ITPK1, Inositol-tetrakisphosphate 1-kinase 1 in Glycine max [A7X657]

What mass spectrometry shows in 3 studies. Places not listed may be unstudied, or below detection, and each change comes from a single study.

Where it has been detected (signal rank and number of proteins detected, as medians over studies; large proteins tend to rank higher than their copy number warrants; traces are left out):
  alternative protein food: rank 2500 of 4300 (1 study)
  seed: rank 2400 of 3500 (1 study)
  leaf: rank 3600 of 7200 (1 study)